# TDA9 (Probable transcription factor TDA9) in Saccharomyces cerevisiae

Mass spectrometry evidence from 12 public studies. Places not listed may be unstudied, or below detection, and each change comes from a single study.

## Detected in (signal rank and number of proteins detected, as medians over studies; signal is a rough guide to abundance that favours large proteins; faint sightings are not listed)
• cultured cells: #2700 of 4100 (5 studies, 2400 to 2900)

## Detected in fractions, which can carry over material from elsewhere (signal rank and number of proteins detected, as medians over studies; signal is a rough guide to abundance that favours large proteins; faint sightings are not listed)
• cultured cells, chromatin: #400 of 4600 (1 study)

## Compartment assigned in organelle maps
• nucleus: yeast cells

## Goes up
• nitrogen limitation (C/N 30) vs carbon limitation, in Saccharomyces cerevisiae chemostat cultures at dilution rate 0.2 per hour: 1.4-fold (n=2)

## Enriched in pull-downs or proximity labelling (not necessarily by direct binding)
• microcystin-LR beads (rapamycin-treated cells) vs empty beads, in pull-downs from Saccharomyces cerevisiae cell lysates: 3.1-fold (n=3)
• microcystin-LR beads (exponentially growing cells) vs empty beads, in pull-downs from Saccharomyces cerevisiae cell lysates: 2.7-fold (n=3)

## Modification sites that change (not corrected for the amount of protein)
• S521 phosphorylation (Q04545): nitrogen starvation vs exponential growth, wild type, in Saccharomyces cerevisiae wild-type cells grown in synthetic dextrose complete medium: 2.3-fold higher (n=6)
• S523 phosphorylation (Q04545): nitrogen starvation vs exponential growth, wild type, in Saccharomyces cerevisiae wild-type cells grown in synthetic dextrose complete medium: 4.6-fold higher (n=6)
• S527 phosphorylation (Q04545): nitrogen starvation vs exponential growth, wild type, in Saccharomyces cerevisiae wild-type cells grown in synthetic dextrose complete medium: 1.8-fold higher (n=6)
• S563 phosphorylation (Q04545): rapamycin for 1 h vs untreated, in npr1 deletion cells, in Saccharomyces cerevisiae cells grown in synthetic dextrose complete medium: 1.7-fold lower (n=3)
• S603 phosphorylation (Q04545): rapamycin for 1 h vs untreated, in npr1 deletion cells, in Saccharomyces cerevisiae cells grown in synthetic dextrose complete medium: 1.9-fold higher (n=3)
• S603 phosphorylation (Q04545): nitrogen starvation vs exponential growth, wild type, in Saccharomyces cerevisiae wild-type cells grown in synthetic dextrose complete medium: 1.7-fold higher (n=6)
• S603 phosphorylation (Q04545): starvation vs exponential growth, in Saccharomyces cerevisiae BY4741 cells: 2.2-fold lower (n=2)